## Proteome of peripheral blood neutrophils from healthy men [1-391 of 2738]

Neutrophils were purified from fresh EDTA blood of healthy male donors using a neutrophil-specific density gradient and red cell lysis. These donors served as sex- and age-matched controls for patients with Behçet's uveitis, a recurrent inflammatory eye disease linked to neutrophil hyperactivity. Proteins were measured by label-free mass spectrometry.

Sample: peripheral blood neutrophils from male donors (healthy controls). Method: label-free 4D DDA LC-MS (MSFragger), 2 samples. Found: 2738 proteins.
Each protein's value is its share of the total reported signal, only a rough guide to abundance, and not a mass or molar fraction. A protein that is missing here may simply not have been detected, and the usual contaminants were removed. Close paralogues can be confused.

* MPO, Myeloperoxidase  5.1%
* H4C1, Histone H4  4.7%
* S100A9, Protein S100-A9  4.1%
* H2BC12, Histone H2B type 1-K  3.4%
* LTF, Lactotransferrin  2.7%
* ACTB, Actin, cytoplasmic 1  2.4%
* H2AC11, Histone H2A type 1  2.4%
* S100A8, Protein S100-A8  2.2%
* H3-4, Histone H3.1t  2.2%
* CTSG, Cathepsin G  1.8%
* ELANE, Neutrophil elastase  1.3%
* W8QEY1, Lactotransferrin  1.3%
* ANXA3, Annexin A3  1%
* ANXA1, Annexin A1  1%
* VIM, Vimentin  0.95%
* LCN2, Neutrophil gelatinase-associated lipocalin  0.88%
* LYZ, Lysozyme C  0.87%
* AZU1, Azurocidin  0.87%
* BPI, Bactericidal permeability-increasing protein  0.74%
* MMP9, Matrix metalloproteinase-9  0.66%
* S100A12, Protein S100-A12  0.61%
* DYSF, Dysferlin  0.58%
* PRTN3, Myeloblastin  0.58%
* STOM, Stomatin  0.52%
* CAMP, Cathelicidin antimicrobial peptide  0.52%
* DEFA1, Neutrophil defensin 1  0.51%
* H3-7, Histone H3-7  0.47%
* APMAP, Adipocyte plasma membrane-associated protein  0.47%
* CD63, CD63 antigen  0.46%
* GCA, Grancalcin  0.46%
* ITGAM, Integrin alpha-M  0.45%
* SERPINB1, Leukocyte elastase inhibitor  0.44%
* PFN1, Profilin-1  0.43%
* ITGB2, Integrin beta  0.43%
* A8K9E4, cDNA FLJ76459, highly similar to Homo sapiens matrix metallopeptidase 8 (neutrophil collagenase) (MMP8), mRNA  0.41%
* MNDA, Myeloid cell nuclear differentiation antigen  0.41%
* CYBA, Cytochrome b-245 light chain  0.4%
* B4E1V0, cDNA FLJ54839, highly similar to Lactotransferrin  0.39%
* RNASE2, Non-secretory ribonuclease  0.37%
* MYH9, Myosin-9  0.37%
* GAPDH, Glyceraldehyde-3-phosphate dehydrogenase  0.34%
* ALOX12, Polyunsaturated fatty acid lipoxygenase ALOX12  0.33%
* UBC, Ubiquitin C  0.32%
* ANXA6, Annexin A6  0.31%
* B7Z507, cDNA FLJ51036, highly similar to Matrix metalloproteinase-9 (EC3.4.24.35)  0.31%
* OLFM4, Olfactomedin-4  0.29%
* S100P, Protein S100-P  0.28%
* PTPRC, Receptor-type tyrosine-protein phosphatase C  0.27%
* B7Z992, Gelsolin  0.26%
* ANXA11, Annexin A11  0.25%
* MYL6, Myosin light polypeptide 6  0.25%
* ACTN1, Actinin alpha 1  0.25%
* P4HB, Protein disulfide-isomerase  0.25%
* ANXA5, Annexin A5  0.25%
* RAP1A, Ras-related protein Rap-1A  0.24%
* CORO1A, Coronin-1A  0.24%
* CANX, Calnexin  0.24%
* A0A8I5KW61, C-X-C motif chemokine  0.23%
* CALR, Calreticulin  0.23%
* ALB, Albumin  0.23%
* VAT1, Synaptic vesicle membrane protein VAT-1 homolog  0.22%
* PKM, Pyruvate kinase PKM  0.22%
* TKT, Transketolase  0.21%
* FLNA, Filamin-A  0.21%
* MIA3, Transport and Golgi organization protein 1 homolog  0.2%, seen in 1 of 2
* GNAI2, Guanine nucleotide-binding protein G(i) subunit alpha-2  0.2%
* CEACAM6, Cell adhesion molecule CEACAM6  0.19%
* ANXA4, Annexin A4  0.19%
* SERPINA1, Alpha-1-antitrypsin  0.19%
* ATP5F1B, ATP synthase F(1) complex subunit beta, mitochondrial  0.19%
* MSN, Moesin  0.19%
* ILK, Scaffold protein ILK  0.18%
* S100A6, Protein S100-A6  0.18%
* PRG2, Bone marrow proteoglycan  0.18%
* TMSB4X, Thymosin beta-4  0.17%
* CAT, Catalase  0.17%
* ICAM3, Intercellular adhesion molecule 3  0.17%
* H1-4, Histone H1.4  0.17%
* HSPA5, Endoplasmic reticulum chaperone BiP  0.17%
* ENO1, Alpha-enolase  0.16%
* CNOT1, CCR4-NOT transcription complex subunit 1  0.16%
* S100A4, Protein S100-A4  0.16%
* CFL1, Cofilin-1  0.16%
* TUBA1B, Tubulin alpha-1B chain  0.16%
* TPM3, Tropomyosin 3 isoform 1  0.16%
* ARHGDIB, Rho GDP-dissociation inhibitor 2  0.15%
* PDIA3, Protein disulfide-isomerase A3  0.15%
* CYBB, NADPH oxidase 2  0.15%
* GPI, Glucose-6-phosphate isomerase  0.15%
* HSP90AA1, Heat shock protein HSP 90-alpha  0.14%
* THBS1, Thrombospondin-1  0.14%
* SLC25A10, Solute carrier family 25 member 10  0.14%
* ACTA1, Actin alpha 1, skeletal muscle  0.14%
* PADI4, Protein-arginine deiminase type-4  0.14%
* CPNE3, Copine-3  0.14%
* ALDOA, Fructose-bisphosphate aldolase A  0.14%
* LCP1, Plastin-2  0.13%
* HNRNPK, Heterogeneous nuclear ribonucleoprotein K  0.13%
* TUBB, Tubulin beta chain  0.13%
* BASP1, Brain acid soluble protein 1  0.13%
* SLC4A1, Band 3 anion transport protein  0.12%
* PGD, 6-phosphogluconate dehydrogenase, decarboxylating  0.12%
* CALM1, Calmodulin-1  0.12%
* MYL12A, Myosin light chain 12A  0.12%
* GNB2, Guanine nucleotide-binding protein G(I)/G(S)/G(T) subunit beta-2  0.12%
* LAMP2, Lysosome-associated membrane glycoprotein 2  0.12%
* ORM1, Alpha-1-acid glycoprotein 1  0.12%
* CAP1, Adenylyl cyclase-associated protein  0.11%
* SOD2, Superoxide dismutase [Mn], mitochondrial  0.11%
* PPIB, Peptidyl-prolyl cis-trans isomerase B  0.11%
* ALOX5AP, Arachidonate 5-lipoxygenase-activating protein  0.11%
* HSPA8, Heat shock cognate 71 kDa protein  0.11%
* FCGR3B, Low affinity immunoglobulin gamma Fc region receptor III-B  0.11%
* ATP5F1A, ATP synthase F(1) complex subunit alpha, mitochondrial  0.11%
* ITGA2B, Integrin alpha-IIb  0.11%
* RTN3, Reticulon-3  0.11%
* YWHAZ, 14-3-3 protein zeta/delta  0.11%
* SLC4A2, Anion exchange protein 2  0.11%
* VNN2, Pantetheine hydrolase VNN2  0.11%
* BPI', Bactericidal permeability-increasing protein  0.1%
* FLOT2, Flotillin-2  0.1%
* MCEMP1, Mast cell-expressed membrane protein 1  0.1%
* FCN1, Ficolin-1  0.1%
* HSPA1A, Heat shock 70 kDa protein 1A  0.1%
* ARPC2, Actin-related protein 2/3 complex subunit 2  0.1%
* HMGB2, High mobility group protein B2  0.1%
* SIRPA, Tyrosine-protein phosphatase non-receptor type substrate 1  0.1%
* CEACAM8, Cell adhesion molecule CEACAM8  0.099%
* HSP90B1, Endoplasmin  0.097%
* EHD1, EH domain-containing protein 1  0.096%
* PLBD1, Phospholipase B-like 1  0.094%
* ACTR2, Actin-related protein 2  0.094%
* LDHA, L-lactate dehydrogenase A chain  0.094%
* ACTR3, Actin-related protein 3  0.092%
* CTSZ, Cathepsin Z  0.092%
* MGAM, Maltase-glucoamylase  0.091%
* HSPE1, 10 kDa heat shock protein, mitochondrial  0.091%
* PPIA, Peptidyl-prolyl cis-trans isomerase A  0.089%
* HBD, Hemoglobin subunit delta  0.088%
* TLN1, Talin-1  0.087%
* ANPEP, Aminopeptidase N  0.087%
* AK2, Adenylate kinase 2, mitochondrial  0.087%
* FGA, Fibrinogen alpha chain  0.086%
* CD47, Leukocyte surface antigen CD47  0.085%
* ARL8A, ADP-ribosylation factor-like protein 8A  0.085%
* COX5B, Cytochrome c oxidase subunit 5B, mitochondrial  0.084%
* CAPZB, F-actin-capping protein subunit beta  0.084%
* ARPC1B, Actin-related protein 2/3 complex subunit 1B  0.084%
* PRDX2, Peroxiredoxin-2  0.084%
* ACTN4, Alpha-actinin-4  0.084%
* TSPO, Translocator protein  0.083%
* VCL, Vinculin  0.082%
* TALDO1, Transaldolase  0.08%
* LAMP1, Lysosome-associated membrane glycoprotein 1  0.079%
* PRDX5, Peroxiredoxin-5, mitochondrial  0.079%
* ATP6V0C, V-type proton ATPase proteolipid subunit  0.078%
* COX4I1, Cytochrome c oxidase subunit 4 isoform 1, mitochondrial  0.077%
* RALB, Ras-related protein Ral-B  0.077%
* GLYR1, Cytokine-like nuclear factor N-PAC  0.077%
* GYG1, Glycogenin-1  0.076%
* PYGL, Glycogen phosphorylase, liver form  0.075%
* GLIPR2, Golgi-associated plant pathogenesis-related protein 1  0.075%
* STOML2, Stomatin-like protein 2, mitochondrial  0.075%
* FGB, Fibrinogen beta chain  0.075%
* RSBN1L, Lysine-specific demethylase RSBN1L  0.075%
* IMMT, MICOS complex subunit MIC60  0.075%
* ARPC5, Actin-related protein 2/3 complex subunit 5  0.074%
* FCAR, Immunoglobulin alpha Fc receptor  0.074%
* GANAB, Neutral alpha-glucosidase AB  0.073%
* A0A140VKE1, UTP--glucose-1-phosphate uridylyltransferase  0.073%
* CTSS, Cathepsin S  0.072%
* RAC2, Ras-related C3 botulinum toxin substrate 2  0.072%
* PTPRJ, protein-tyrosine-phosphatase  0.072%
* TMEM30A, Cell cycle control protein 50A  0.071%
* FGG, Fibrinogen gamma chain  0.071%
* TPM4, Tropomyosin alpha-4 chain  0.071%
* CEACAM1, Cell adhesion molecule CEACAM1  0.071%
* CA1, Carbonic anhydrase 1  0.07%
* ANXA7, Annexin A7  0.07%
* SPARC, SPARC  0.07%
* FLOT1, Flotillin-1  0.069%
* H1-5, Histone H1.5  0.068%
* PGK1, Phosphoglycerate kinase 1  0.068%
* VCP, Transitional endoplasmic reticulum ATPase  0.067%
* H2BC20P, Putative histone H2B type 2-C  0.067%
* RAB11B, Ras-related protein Rab-11B  0.067%
* ITGB3, Integrin beta-3  0.066%
* ERP29, Endoplasmic reticulum resident protein 29  0.064%
* ARF3, ADP-ribosylation factor 3  0.064%
* A6XND9, Beta-2-microglobulin  0.064%
* TXN, Thioredoxin  0.063%
* MACROH2A1, Core histone macro-H2A.1  0.063%
* B4DJQ5, Glucosidase 2 subunit beta  0.063%
* GMFG, Glia maturation factor gamma  0.062%
* G6PD, Glucose-6-phosphate 1-dehydrogenase  0.062%
* ATP2A3, Sarcoplasmic/endoplasmic reticulum calcium ATPase 3  0.061%
* HSPD1, 60 kDa heat shock protein, mitochondrial  0.061%
* BST1, ADP-ribosyl cyclase/cyclic ADP-ribose hydrolase 2  0.06%
* SDCBP, Syntenin-1  0.06%
* PRDX6, Peroxiredoxin-6  0.06%
* RHOG, Rho-related GTP-binding protein RhoG  0.06%
* LMAN2, Vesicular integral-membrane protein VIP36  0.059%
* SQOR, Sulfide:quinone oxidoreductase, mitochondrial  0.059%
* S100A11, Protein S100-A11  0.058%
* RETN, Resistin  0.058%
* CYP4F3, Cytochrome P450 4F3  0.058%
* MME, Neprilysin  0.058%
* ALOX5, Polyunsaturated fatty acid 5-lipoxygenase  0.057%
* SPTB, Spectrin beta chain, erythrocytic  0.056%
* ARPC3, Actin-related protein 2/3 complex subunit 3  0.056%
* B2RCX0, cDNA, FLJ96345, Homo sapiens SET translocation (myeloid leukemia-associated) (SET),mRNA  0.055%
* ATP5F1D, ATP synthase F(1) complex subunit delta, mitochondrial  0.055%
* A8K0B6, ceramidase  0.055%
* CDC42, Cell division control protein 42 homolog  0.055%
* PDIA6, Protein disulfide-isomerase A6  0.055%
* CA4, Carbonic anhydrase 4  0.055%
* UGP2, UTP--glucose-1-phosphate uridylyltransferase  0.055%
* A0A140VJI4, Dolichol-phosphate mannosyltransferase subunit 3  0.054%
* HSP90AB1, Heat shock protein HSP 90-beta  0.054%
* CD53, Leukocyte surface antigen CD53  0.053%
* SERPINA3, Alpha-1-antichymotrypsin  0.053%
* SPTA1, Spectrin alpha chain, erythrocytic 1  0.052%
* CAPG, Macrophage-capping protein  0.052%
* PRDX3, Thioredoxin-dependent peroxide reductase, mitochondrial  0.051%
* APOA1, Apolipoprotein A-I  0.05%
* DOCK2, Dedicator of cytokinesis protein 2  0.05%
* B7Z582, Annexin  0.05%
* TPI1, Triosephosphate isomerase  0.049%
* RPN1, Dolichyl-diphosphooligosaccharide--protein glycosyltransferase subunit 1  0.049%
* HNRNPM, Heterogeneous nuclear ribonucleoprotein M  0.049%
* CYB5R3, NADH-cytochrome b5 reductase 3  0.049%
* HNRNPH1, Heterogeneous nuclear ribonucleoprotein H  0.049%
* LMNB1, Lamin-B1  0.049%
* IDH2, Isocitrate dehydrogenase [NADP], mitochondrial  0.049%
* IQGAP1, Ras GTPase-activating-like protein IQGAP1  0.048%
* YWHAB, 14-3-3 protein beta/alpha  0.048%
* SCP2, Sterol carrier protein 2  0.048%
* CPNE1, Copine-1  0.048%
* RAB14, Ras-related protein Rab-14  0.047%
* CHI3L1, Chitinase-3-like protein 1  0.047%
* SFPQ, Splicing factor, proline- and glutamine-rich  0.047%
* WBP2, WW domain-binding protein 2  0.047%
* LBR, Delta(14)-sterol reductase LBR  0.047%
* CTSD, Cathepsin D  0.047%
* C5AR1, C5a anaphylatoxin chemotactic receptor 1  0.047%
* RPN2, Dolichyl-diphosphooligosaccharide--protein glycosyltransferase subunit 2  0.046%
* PSMA7, Proteasome subunit alpha type-7  0.046%
* VAMP8, Vesicle-associated membrane protein 8  0.046%
* COII, Cytochrome c oxidase subunit 2  0.046%
* SUB1, Activated RNA polymerase II transcriptional coactivator p15  0.046%
* RAB5C, Ras-related protein Rab-5C  0.046%
* LSP1, Lymphocyte-specific protein 1  0.045%
* ARHGDIA, Rho GDP-dissociation inhibitor 1  0.045%
* MDH2, Malate dehydrogenase  0.045%
* PTX3, Pentraxin-related protein PTX3  0.044%
* CAPZA1, F-actin-capping protein subunit alpha-1  0.044%
* H2AZ1, Histone H2A.Z  0.044%
* NCF1, Neutrophil cytosol factor 1  0.044%
* MVP, Major vault protein  0.044%
* LDHB, L-lactate dehydrogenase B chain  0.043%
* NONO, Non-POU domain-containing octamer-binding protein  0.043%
* GALK1, Galactokinase  0.043%
* WDR1, WD repeat domain 1, isoform CRA_a  0.043%
* FERMT3, Fermitin family homolog 3  0.043%
* AHNAK, Neuroblast differentiation-associated protein AHNAK  0.043%
* PDIA4, Protein disulfide-isomerase A4  0.043%
* ERLIN1, Erlin-1  0.042%
* PLSCR1, Phospholipid scramblase 1  0.042%
* CTBS, Di-N-acetylchitobiase  0.042%
* CCT8, T-complex protein 1 subunit theta  0.042%
* NCF2, Neutrophil cytosolic factor 2 (65kDa, chronic granulomatous disease, autosomal 2), isoform CRA_a  0.042%
* H2AC21, Histone H2A type 2-B  0.042%
* PHB2, Prohibitin-2  0.041%
* RAN, GTP-binding nuclear protein Ran  0.041%
* RAP2B, Ras-related protein Rap-2b  0.041%
* SRI, Sorcin  0.041%
* TUBA4A, Tubulin alpha-4A chain  0.041%
* RAB7A, Ras-related protein Rab-7a  0.04%
* TPP1, Tripeptidyl-peptidase 1  0.04%
* UNC13D, Protein unc-13 homolog D  0.04%
* ERO1A, ERO1-like protein alpha  0.039%
* RAB1B, Ras-related protein Rab-1B  0.039%
* ST13, Hsc70-interacting protein  0.039%
* PGAM1, Phosphoglycerate mutase 1  0.039%
* PSME1, Proteasome activator complex subunit 1  0.038%
* HSD17B12, Very-long-chain 3-oxoacyl-CoA reductase  0.038%
* GSTO1, Glutathione S-transferase omega-1  0.038%
* HNRNPA2B1, Heterogeneous nuclear ribonucleoproteins A2/B1  0.038%
* GGH, Gamma-glutamyl hydrolase  0.038%
* PSMA1, Proteasome subunit alpha type-1  0.038%
* GNS, N-acetylglucosamine-6-sulfatase  0.038%
* PADI2, Protein-arginine deiminase type-2  0.037%
* HNRNPD, Heterogeneous nuclear ribonucleoprotein D0  0.037%
* VNN1, Pantetheinase  0.037%
* ADD1, Alpha-adducin  0.037%
* QPCT, Glutaminyl-peptide cyclotransferase  0.037%
* OLR1, Oxidized low-density lipoprotein receptor 1  0.037%
* A8K008, Ig-like domain-containing protein  0.037%
* ACO2, Aconitate hydratase, mitochondrial  0.037%
* GDI2, Rab GDP dissociation inhibitor beta  0.036%
* SLC44A2, Choline transporter-like protein  0.036%
* CD177, CD177  0.036%
* FTL, Ferritin light chain  0.036%
* ADAM10, Disintegrin and metalloproteinase domain-containing protein 10  0.036%
* CLTC, Clathrin heavy chain 1  0.036%
* FMNL1, Formin-like protein 1  0.036%
* ARID1B, AT-rich interactive domain-containing protein 1B  0.035%, seen in 1 of 2
* HK3, Hexokinase-3  0.035%
* TUFM, Elongation factor Tu, mitochondrial  0.035%
* HDGF, Hepatoma-derived growth factor  0.035%
* SPTAN1, Spectrin alpha chain, non-erythrocytic 1  0.035%
* ACSL1, Long-chain-fatty-acid--CoA ligase 1  0.035%
* DHRS7, Dehydrogenase/reductase SDR family member 7  0.035%
* ARRB2, Beta-arrestin-2  0.035%
* MMP8, Neutrophil collagenase  0.035%
* RPS14, Small ribosomal subunit protein uS11  0.035%
* SLC2A3, Solute carrier family 2, facilitated glucose transporter member 3  0.034%
* GSTP1, Glutathione S-transferase P  0.034%
* CS, Citrate synthase, mitochondrial  0.034%
* TMX1, Thioredoxin-related transmembrane protein 1  0.034%
* A8K329, cDNA FLJ76656, highly similar to Homo sapiens scaffold attachment factor B (SAFB), mRNA  0.034%
* ZYX, Zyxin  0.034%
* RALY, RNA-binding protein Raly  0.034%
* MMP25, Matrix metalloproteinase-25  0.034%
* BSG, Basigin  0.034%
* HSD17B11, Estradiol 17-beta-dehydrogenase 11  0.034%
* TCP1, T-complex protein 1 subunit alpha  0.033%
* AMPD3, AMP deaminase 3  0.033%
* CLIC1, Chloride intracellular channel protein 1  0.033%
* ZFR, Zinc finger RNA-binding protein  0.033%
* CCT2, T-complex protein 1 subunit beta  0.032%
* DDOST, Dolichyl-diphosphooligosaccharide--protein glycosyltransferase 48 kDa subunit  0.032%
* PSMA6, Proteasome subunit alpha type-6  0.032%
* RPL5, Large ribosomal subunit protein uL18  0.032%
* RHOA, Transforming protein RhoA  0.032%
* GRIPAP1, GRIP1 associated protein 1  0.032%
* EPB42, Protein 4.2  0.032%
* HADHB, Trifunctional enzyme subunit beta, mitochondrial  0.032%
* HNRNPU, Heterogeneous nuclear ribonucleoprotein U  0.032%
* HVCN1, Voltage-gated hydrogen channel 1  0.032%
* PTMA, Prothymosin alpha  0.032%
* ROCK1, Rho-associated protein kinase 1  0.032%
* ATP5ME, ATP synthase F(0) complex subunit e, mitochondrial  0.032%
* ALDOC, Fructose-bisphosphate aldolase C  0.032%
* ABHD12, Lysophosphatidylserine lipase ABHD12  0.032%
* ATP6V0D1, V-type proton ATPase subunit d 1  0.032%
* ARL8B, ADP-ribosylation factor-like protein 8B  0.032%
* CDIPT, CDP-diacylglycerol--inositol 3-phosphatidyltransferase  0.031%
* ATP5PF, ATP synthase peripheral stalk subunit F6, mitochondrial  0.031%
* CAPN1, Calpain-1 catalytic subunit  0.031%
* TCIRG1, V-type proton ATPase 116 kDa subunit a 3  0.031%
* MYO1F, Unconventional myosin-If  0.031%
* EEF1A1, Elongation factor 1-alpha 1  0.031%
* COPA, Coatomer subunit alpha  0.031%
* SNAP23, Synaptosomal-associated protein 23  0.031%
* PLEC, Plectin  0.031%
* LTA4H, Leukotriene A-4 hydrolase  0.031%
* DDX17, Probable ATP-dependent RNA helicase DDX17  0.031%
* DLST, Dihydrolipoyllysine-residue succinyltransferase component of 2-oxoglutarate dehydrogenase complex, mitochondrial  0.031%
* IMPDH2, Inosine-5'-monophosphate dehydrogenase 2  0.031%
* PECAM1, Platelet endothelial cell adhesion molecule  0.03%
* ATP5PD, ATP synthase peripheral stalk subunit d, mitochondrial  0.03%
* SSBP1, Single-stranded DNA-binding protein, mitochondrial  0.03%
* TUBB4B, Tubulin beta-4B chain  0.03%
* P0DOX7, Immunoglobulin kappa light chain  0.03%
* PSMD11, 26S proteasome non-ATPase regulatory subunit 11  0.03%
* SLC25A24, Mitochondrial adenyl nucleotide antiporter SLC25A24  0.03%
* NIPSNAP3A, Protein NipSnap homolog 3A  0.03%
* NAMPT, Nicotinamide phosphoribosyltransferase  0.03%
* VPS35, Vacuolar protein sorting-associated protein 35  0.03%
* STRN3, Striatin-3  0.03%
* A8K6K7, Glycogen [starch] synthase  0.03%
* PSMA5, Proteasome subunit alpha type-5  0.03%
* SH3BGRL3, SH3 domain-binding glutamic acid-rich-like protein 3  0.03%
* QSOX1, Sulfhydryl oxidase 1  0.03%
* NCSTN, Nicastrin  0.03%
* SUMO2, Small ubiquitin-related modifier 2  0.03%
* GSTK1, Glutathione S-transferase kappa 1  0.03%
* TF, Serotransferrin  0.03%
* ACADVL, Very long-chain specific acyl-CoA dehydrogenase, mitochondrial  0.03%
* SIGLEC5, Sialic acid-binding Ig-like lectin 5  0.029%
* FUBP1, Far upstream element-binding protein 1  0.029%
* PSMB4, Proteasome subunit beta type-4  0.029%
* RPS3, Small ribosomal subunit protein uS3  0.029%
* SERPINB6, Serpin B6  0.029%
* VSIR, V-type immunoglobulin domain-containing suppressor of T-cell activation  0.029%
* HADHA, Trifunctional enzyme subunit alpha, mitochondrial  0.029%
* TP53I11, Tumor protein p53-inducible protein 11  0.029%
* SLC25A5, ADP/ATP translocase 2  0.029%
* LRG1, Leucine-rich alpha-2-glycoprotein  0.029%
* ARHGAP1, Rho GTPase-activating protein 1  0.029%

Myeloperoxidase heads the list, followed by histones, calprotectin (S100A8/S100A9), lactotransferrin, cathepsin G and neutrophil elastase, as expected for cells packed with azurophil and specific granules. Non-secretory ribonuclease (eosinophil-derived neurotoxin) and the platelet lipoxygenase ALOX12 indicate minor eosinophil and platelet carry-over.